Title: Protein content of archived formalin-fixed paraffin-embedded human melanoma tissue, primary tumours and metastases (rows 1–293 of 7327)

Routine hospital archive blocks of human melanoma were sectioned, deparaffinised, heated in an SDS buffer to reverse formalin cross-links, and digested for label-free mass spectrometry. The material pools primary skin melanomas with lymphatic and cutaneous metastases. Tumour content of the sections varied widely, from a few percent to most of the tissue, so surrounding skin, connective tissue, immune cells and blood are part of what was measured.

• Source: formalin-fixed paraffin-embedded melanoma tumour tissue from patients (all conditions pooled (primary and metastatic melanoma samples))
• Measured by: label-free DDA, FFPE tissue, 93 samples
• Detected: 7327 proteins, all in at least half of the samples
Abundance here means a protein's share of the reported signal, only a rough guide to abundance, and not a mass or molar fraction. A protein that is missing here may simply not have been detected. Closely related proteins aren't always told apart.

1. ALB – Albumin: 2.7%
2. VIM – Vimentin: 2.5%
3. ACTB – Actin, cytoplasmic 1: 2%
4. HBB – Hemoglobin subunit beta: 1.4%
5. KRT14 – Keratin, type I cytoskeletal 14: 1.3%
6. H4C1 – Histone H4: 1.1%
7. KRT6A – Keratin, type II cytoskeletal 6A: 1.1%
8. COL6A3 – Collagen alpha-3(VI) chain: 1.1%
9. HBA1 – Hemoglobin subunit alpha: 0.91%
10. H2BC5 – Histone H2B type 1-D: 0.83%
11. KRT1 – Keratin, type II cytoskeletal 1: 0.78%
12. KRT5 – Keratin, type II cytoskeletal 5: 0.75%
13. COL1A1 – Collagen alpha-1(I) chain: 0.67%
14. MYH9 – Myosin-9: 0.63%
15. PLEC – Plectin: 0.63%
16. H2AX – Histone H2AX: 0.62%
17. LMNA – Prelamin-A/C: 0.61%
18. AHNAK – Neuroblast differentiation-associated protein AHNAK: 0.6%
19. H3-3A – Histone H3.3: 0.54%
20. KRT10 – Keratin, type I cytoskeletal 10: 0.5%
21. FLNA – Filamin-A: 0.48%
22. COL1A2 – Collagen alpha-2(I) chain: 0.45%
23. P0DOX5 – Immunoglobulin gamma-1 heavy chain: 0.41%
24. AKR1B1 – Aldo-keto reductase family 1 member B1: 0.4%
25. TUBB – Tubulin beta chain: 0.39%
26. ANXA2 – Annexin A2: 0.39%
27. KRT2 – Keratin, type II cytoskeletal 2 epidermal: 0.39%
28. COL6A1 – Collagen alpha-1(VI) chain: 0.37%
29. PKM – Pyruvate kinase PKM: 0.37%
30. GAPDH – Glyceraldehyde-3-phosphate dehydrogenase: 0.37%
31. EEF1A1 – Elongation factor 1-alpha 1: 0.37%
32. DSP – Desmoplakin: 0.36%
33. MBNL1 – Muscleblind-like protein 1: 0.35%
34. TUBA1A – Tubulin alpha-1A chain: 0.34%
35. C3 – Complement C3: 0.33%
36. H1-4 – Histone H1.4: 0.33%
37. ENO1 – Alpha-enolase: 0.31%
38. FGA – Fibrinogen alpha chain: 0.3%
39. MAP4 – Microtubule-associated protein 4: 0.3%
40. HSP90AB1 – Heat shock protein HSP 90-beta: 0.29%
41. PGK1 – Phosphoglycerate kinase 1: 0.28%
42. HSPA8 – Heat shock cognate 71 kDa protein: 0.28%
43. DYNC1H1 – Cytoplasmic dynein 1 heavy chain 1: 0.27%
44. ATP1A1 – Sodium/potassium-transporting ATPase subunit alpha-1: 0.26%
45. PRKDC – DNA-dependent protein kinase catalytic subunit: 0.25%
46. KRT17 – Keratin, type I cytoskeletal 17: 0.24%
47. RPS3A – Small ribosomal subunit protein eS1: 0.24%
48. FGG – Fibrinogen gamma chain: 0.24%
49. TLN1 – Talin-1: 0.23%
50. ANXA5 – Annexin A5: 0.23%
51. FASN – Fatty acid synthase: 0.23%
52. MSN – Moesin: 0.22%
53. THNSL1 – Threonine synthase-like 1: 0.22%
54. RPS8 – Small ribosomal subunit protein eS8: 0.22%
55. FN1 – Fibronectin: 0.21%
56. KRT16 – Keratin, type I cytoskeletal 16: 0.21%
57. FGB – Fibrinogen beta chain: 0.21%
58. TF – Serotransferrin: 0.21%
59. HSPG2 – Basement membrane-specific heparan sulfate proteoglycan core protein: 0.2%
60. ATP5F1A – ATP synthase F(1) complex subunit alpha, mitochondrial: 0.2%
61. SPTAN1 – Spectrin alpha chain, non-erythrocytic 1: 0.19%
62. CLTC – Clathrin heavy chain 1: 0.19%
63. GOLGB1 – Golgin subfamily B member 1: 0.19%
64. COL6A2 – Collagen alpha-2(VI) chain: 0.19%
65. EEF2 – Elongation factor 2: 0.19%
66. LRPPRC – Leucine-rich PPR motif-containing protein, mitochondrial: 0.18%
67. RRBP1 – Ribosome-binding protein 1: 0.18%
68. DES – Desmin: 0.18%
69. LDHB – L-lactate dehydrogenase B chain: 0.18%
70. GSN – Gelsolin: 0.18%
71. LDHA – L-lactate dehydrogenase A chain: 0.18%
72. ACTN4 – Alpha-actinin-4: 0.18%
73. A2M – Alpha-2-macroglobulin: 0.17%
74. ANXA1 – Annexin A1: 0.17%
75. TPM3 – Tropomyosin alpha-3 chain: 0.17%
76. ACTG2 – Actin, gamma-enteric smooth muscle: 0.17%
77. COMT – Catechol O-methyltransferase: 0.17%
78. QARS1 – Glutamine--tRNA ligase: 0.17%
79. ANXA6 – Annexin A6: 0.17%
80. ATP5F1B – ATP synthase F(1) complex subunit beta, mitochondrial: 0.17%
81. TKT – Transketolase: 0.16%
82. SLC27A3 – Long-chain fatty acid transport protein 3: 0.16%
83. HP – Haptoglobin: 0.16%
84. GPI – Glucose-6-phosphate isomerase: 0.16%
85. YWHAZ – 14-3-3 protein zeta/delta: 0.16%
86. RPS4X – Small ribosomal subunit protein eS4, X isoform: 0.16%
87. CSE1L – Exportin-2: 0.16%
88. ALDOA – Fructose-bisphosphate aldolase A: 0.16%
89. GRK2 – Beta-adrenergic receptor kinase 1: 0.16%
90. APOA1 – Apolipoprotein A-I: 0.16%
91. SPTBN1 – Spectrin beta chain, non-erythrocytic 1: 0.15%
92. GCN1 – Stalled ribosome sensor GCN1: 0.15%
93. LCP1 – Plastin-2: 0.15%
94. HNRNPM – Heterogeneous nuclear ribonucleoprotein M: 0.15%
95. AK4 – Adenylate kinase 4, mitochondrial: 0.15%
96. MYH11 – Myosin-11: 0.15%
97. HNRNPA2B1 – Heterogeneous nuclear ribonucleoproteins A2/B1: 0.15%
98. HSPB1 – Heat shock protein beta-1: 0.15%
99. NNMT – Nicotinamide N-methyltransferase: 0.15%
100. GSS – Glutathione synthetase: 0.15%
101. KRT8 – Keratin, type II cytoskeletal 8: 0.14%
102. HSP90B1 – Endoplasmin: 0.14%
103. DPP7 – Dipeptidyl peptidase 2: 0.14%
104. RCN1 – Reticulocalbin-1: 0.14%
105. PSMA1 – Proteasome subunit alpha type-1: 0.14%
106. SLC25A5 – ADP/ATP translocase 2: 0.14%
107. ACTBL2 – Beta-actin-like protein 2: 0.14%
108. FBN1 – Fibrillin-1: 0.14%
109. SPTA1 – Spectrin alpha chain, erythrocytic 1: 0.14%
110. P0DOX7 – Immunoglobulin kappa light chain: 0.14%
111. CANX – Calnexin: 0.14%
112. WDR1 – WD repeat-containing protein 1: 0.14%
113. APOB – Apolipoprotein B-100: 0.14%
114. IQGAP1 – Ras GTPase-activating-like protein IQGAP1: 0.14%
115. PPIA – Peptidyl-prolyl cis-trans isomerase A: 0.14%
116. VCL – Vinculin: 0.13%
117. COL12A1 – Collagen alpha-1(XII) chain: 0.13%
118. ZAP70 – Tyrosine-protein kinase ZAP-70: 0.13%
119. TNC – Tenascin: 0.13%
120. HSPD1 – 60 kDa heat shock protein, mitochondrial: 0.13%
121. PRDX1 – Peroxiredoxin-1: 0.13%
122. HADHA – Trifunctional enzyme subunit alpha, mitochondrial: 0.13%
123. IGHA1 – Immunoglobulin heavy constant alpha 1: 0.13%
124. MDH2 – Malate dehydrogenase, mitochondrial: 0.12%
125. ARF3 – ADP-ribosylation factor 3: 0.12%
126. HSPA5 – Endoplasmic reticulum chaperone BiP: 0.12%
127. C4A – Complement C4-A: 0.12%
128. COQ6 – Ubiquinone biosynthesis monooxygenase COQ6, mitochondrial: 0.12%
129. NCL – Nucleolin: 0.12%
130. FLNB – Filamin-B: 0.11%
131. P4HB – Protein disulfide-isomerase: 0.11%
132. UBA1 – Ubiquitin-like modifier-activating enzyme 1: 0.11%
133. SERPINA1 – Alpha-1-antitrypsin: 0.11%
134. SARS2 – Serine--tRNA ligase, mitochondrial: 0.11%
135. XRCC6 – X-ray repair cross-complementing protein 6: 0.11%
136. RPS27A – Ubiquitin-ribosomal protein eS31 fusion protein: 0.11%
137. CFL1 – Cofilin-1: 0.11%
138. RPL3 – Large ribosomal subunit protein uL3: 0.11%
139. PFN1 – Profilin-1: 0.11%
140. PDIA3 – Protein disulfide-isomerase A3: 0.1%
141. POSTN – Periostin: 0.1%
142. CAB39 – Calcium-binding protein 39: 0.1%
143. KRT7 – Keratin, type II cytoskeletal 7: 0.1%
144. SRSF2 – Serine/arginine-rich splicing factor 2: 0.1%
145. TPI1 – Triosephosphate isomerase: 0.1%
146. SND1 – Staphylococcal nuclease domain-containing protein 1: 0.1%
147. RPL11 – Large ribosomal subunit protein uL5: 0.1%
148. COL3A1 – Collagen alpha-1(III) chain: 0.1%
149. TALDO1 – Transaldolase: 0.098%
150. HSPA9 – Stress-70 protein, mitochondrial: 0.098%
151. TAGLN2 – Transgelin-2: 0.097%
152. HSPA1B – Heat shock 70 kDa protein 1B: 0.097%
153. TAGLN – Transgelin: 0.097%
154. LMNB1 – Lamin-B1: 0.095%
155. GANAB – Neutral alpha-glucosidase AB: 0.095%
156. PPL – Periplakin: 0.095%
157. PSME1 – Proteasome activator complex subunit 1: 0.094%
158. PHB1 – Prohibitin 1: 0.094%
159. TUBB2A – Tubulin beta-2A chain: 0.094%
160. CAP1 – Adenylyl cyclase-associated protein 1: 0.094%
161. LGALS3 – Galectin-3: 0.093%
162. KRT86 – Keratin, type II cuticular Hb6: 0.093%
163. NUMA1 – Nuclear mitotic apparatus protein 1: 0.092%
164. ACLY – ATP-citrate synthase: 0.091%
165. TYMP – Thymidine phosphorylase: 0.09%
166. IGHM – Immunoglobulin heavy constant mu: 0.089%
167. HNRNPC – Heterogeneous nuclear ribonucleoproteins C1/C2: 0.089%
168. INPP1 – Inositol polyphosphate 1-phosphatase: 0.088%
169. TUFM – Elongation factor Tu, mitochondrial: 0.087%
170. KIF26B – Kinesin-like protein KIF26B: 0.087%
171. MVP – Major vault protein: 0.087%
172. CCT5 – T-complex protein 1 subunit epsilon: 0.086%
173. EZR – Ezrin: 0.086%
174. HNRNPK – Heterogeneous nuclear ribonucleoprotein K: 0.085%
175. MPO – Myeloperoxidase: 0.085%
176. FLG – Filaggrin: 0.085%
177. ATP5PD – ATP synthase peripheral stalk subunit d, mitochondrial: 0.085%
178. VCP – Transitional endoplasmic reticulum ATPase: 0.084%
179. RPS2 – Small ribosomal subunit protein uS5: 0.084%
180. SYNM – Synemin: 0.084%
181. MYO18A – Unconventional myosin-XVIIIa: 0.083%
182. GDI2 – Rab GDP dissociation inhibitor beta: 0.083%
183. KRT6B – Keratin, type II cytoskeletal 6B: 0.083%
184. LAP3 – Cytosol aminopeptidase: 0.083%
185. IDH2 – Isocitrate dehydrogenase [NADP], mitochondrial: 0.082%
186. IGHG2 – Immunoglobulin heavy constant gamma 2: 0.081%
187. FKBP1A – Peptidyl-prolyl cis-trans isomerase FKBP1A: 0.081%
188. IGLC3 – Immunoglobulin lambda constant 3: 0.081%
189. RPS3 – Small ribosomal subunit protein uS3: 0.08%
190. LTF – Lactotransferrin: 0.08%
191. COL14A1 – Collagen alpha-1(XIV) chain: 0.08%
192. GSTP1 – Glutathione S-transferase P: 0.08%
193. MYO1C – Unconventional myosin-Ic: 0.08%
194. IMMT – MICOS complex subunit MIC60: 0.079%
195. LAMB2 – Laminin subunit beta-2: 0.078%
196. SFPQ – Splicing factor, proline- and glutamine-rich: 0.078%
197. CYRIB – CYFIP-related Rac1 interactor B: 0.078%
198. STIP1 – Stress-induced-phosphoprotein 1: 0.077%
199. H1-5 – Histone H1.5: 0.077%
200. CYB5R3 – NADH-cytochrome b5 reductase 3: 0.077%
201. PLIN4 – Perilipin-4: 0.076%
202. F13A1 – Coagulation factor XIII A chain: 0.076%
203. NONO – Non-POU domain-containing octamer-binding protein: 0.076%
204. KRT15 – Keratin, type I cytoskeletal 15: 0.076%
205. PYGB – Glycogen phosphorylase, brain form: 0.076%
206. PYCR1 – Pyrroline-5-carboxylate reductase 1, mitochondrial: 0.075%
207. MTHFD1 – C-1-tetrahydrofolate synthase, cytoplasmic: 0.075%
208. JUP – Junction plakoglobin: 0.075%
209. IDH3B – Isocitrate dehydrogenase [NAD] subunit beta, mitochondrial: 0.075%
210. GPD1 – Glycerol-3-phosphate dehydrogenase [NAD(+)], cytoplasmic: 0.075%
211. RAB1A – Ras-related protein Rab-1A: 0.074%
212. YWHAG – 14-3-3 protein gamma: 0.074%
213. HSP90AA1 – Heat shock protein HSP 90-alpha: 0.074%
214. CCT3 – T-complex protein 1 subunit gamma: 0.074%
215. ILF3 – Interleukin enhancer-binding factor 3: 0.074%
216. LARS1 – Leucine--tRNA ligase, cytoplasmic: 0.074%
217. RPS18 – Small ribosomal subunit protein uS13: 0.073%
218. CLU – Clusterin: 0.073%
219. HNRNPU – Heterogeneous nuclear ribonucleoprotein U: 0.073%
220. ADH1B – All-trans-retinol dehydrogenase [NAD(+)] ADH1B: 0.073%
221. KRT31 – Keratin, type I cuticular Ha1: 0.073%
222. LMNB2 – Lamin-B2: 0.073%
223. USP5 – Ubiquitin carboxyl-terminal hydrolase 5: 0.073%
224. CORO1A – Coronin-1A: 0.072%
225. EIF3A – Eukaryotic translation initiation factor 3 subunit A: 0.072%
226. DHX9 – ATP-dependent RNA helicase A: 0.072%
227. EIF4A1 – Eukaryotic initiation factor 4A-I: 0.072%
228. DCN – Decorin: 0.071%
229. YWHAH – 14-3-3 protein eta: 0.071%
230. XRCC5 – X-ray repair cross-complementing protein 5: 0.071%
231. PHB2 – Prohibitin-2: 0.071%
232. S100A8 – Protein S100-A8: 0.07%
233. TGFBI – Transforming growth factor-beta-induced protein ig-h3: 0.07%
234. HK1 – Hexokinase-1: 0.07%
235. HADHB – Trifunctional enzyme subunit beta, mitochondrial: 0.07%
236. VAT1 – Synaptic vesicle membrane protein VAT-1 homolog: 0.069%
237. MACF1 – Microtubule-actin cross-linking factor 1, isoforms 1/2/3/4/5: 0.069%
238. PRDX6 – Peroxiredoxin-6: 0.069%
239. CTSD – Cathepsin D: 0.068%
240. PRDX2 – Peroxiredoxin-2: 0.068%
241. LGALS7 – Galectin-7: 0.067%
242. PRELP – Prolargin: 0.067%
243. H2AC20 – Histone H2A type 2-C: 0.066%
244. KRT6C – Keratin, type II cytoskeletal 6C: 0.066%
245. PDCD6IP – Programmed cell death 6-interacting protein: 0.066%
246. S100A6 – Protein S100-A6: 0.066%
247. LAMC1 – Laminin subunit gamma-1: 0.066%
248. HYOU1 – Hypoxia up-regulated protein 1: 0.066%
249. SAP18 – Histone deacetylase complex subunit SAP18: 0.065%
250. TPM1 – Tropomyosin alpha-1 chain: 0.065%
251. PRPF8 – Pre-mRNA-processing-splicing factor 8: 0.065%
252. LAMA5 – Laminin subunit alpha-5: 0.064%
253. CTNNA1 – Catenin alpha-1: 0.064%
254. NES – Nestin: 0.064%
255. COPA – Coatomer subunit alpha: 0.064%
256. DPYSL2 – Dihydropyrimidinase-related protein 2: 0.064%
257. ATP6V1A – V-type proton ATPase catalytic subunit A: 0.064%
258. COPS7B – COP9 signalosome complex subunit 7b: 0.064%
259. RPN1 – Dolichyl-diphosphooligosaccharide--protein glycosyltransferase subunit 1: 0.064%
260. ACTN1 – Alpha-actinin-1: 0.063%
261. RPL4 – Large ribosomal subunit protein uL4: 0.063%
262. EEA1 – Early endosome antigen 1: 0.062%
263. USP10 – Ubiquitin carboxyl-terminal hydrolase 10: 0.062%
264. ARPC5 – Actin-related protein 2/3 complex subunit 5: 0.062%
265. LUM – Lumican: 0.062%
266. HPX – Hemopexin: 0.062%
267. H2BC26 – Histone H2B type 3-B: 0.062%
268. CCT6A – T-complex protein 1 subunit zeta: 0.061%
269. NME2 – Nucleoside diphosphate kinase B: 0.061%
270. EMILIN1 – EMILIN-1: 0.061%
271. VARS1 – Valine--tRNA ligase: 0.061%
272. RPL15 – Large ribosomal subunit protein eL15: 0.061%
273. EIF4G1 – Eukaryotic translation initiation factor 4 gamma 1: 0.061%
274. SPTB – Spectrin beta chain, erythrocytic: 0.061%
275. MYH10 – Myosin-10: 0.06%
276. RAN – GTP-binding nuclear protein Ran: 0.06%
277. TPR – Nucleoprotein TPR: 0.06%
278. HP1BP3 – Heterochromatin protein 1-binding protein 3: 0.06%
279. S100A9 – Protein S100-A9: 0.059%
280. EPPK1 – Epiplakin: 0.059%
281. AHCY – Adenosylhomocysteinase: 0.059%
282. HDLBP – Vigilin: 0.059%
283. DEFA1 – Neutrophil defensin 1: 0.059%
284. CBR1 – Carbonyl reductase [NADPH] 1: 0.059%
285. COG2 – Conserved oligomeric Golgi complex subunit 2: 0.059%
286. PPIB – Peptidyl-prolyl cis-trans isomerase B: 0.059%
287. RNF213 – E3 ubiquitin-protein ligase RNF213: 0.058%
288. CYFIP1 – Cytoplasmic FMR1-interacting protein 1: 0.058%
289. AKAP12 – A-kinase anchor protein 12: 0.058%
290. TUBB4B – Tubulin beta-4B chain: 0.058%
291. ALDH2 – Aldehyde dehydrogenase, mitochondrial: 0.058%
292. FERMT3 – Fermitin family homolog 3: 0.058%
293. NPM1 – Nucleophosmin: 0.058%

Values are each protein's share of total protein signal, not absolute amounts. Epidermal keratins (KRT14, KRT5, KRT6A, KRT1, KRT10) rank near the top, most likely from the skin overlying primary tumours rather than from melanoma cells. Albumin, haemoglobin, fibrinogen, complement C3 and immunoglobulin reflect blood and plasma in the tissue, and type I and VI collagens come from stroma. Markers of these other tissues outrank any melanoma-specific protein, so the material is far from pure tumour. Vimentin ranks second; melanoma cells express it strongly, but so do fibroblasts, endothelial and immune cells. The replicates are not all separate individuals: some patients contributed more than one sample (about 90 samples from 77 patients).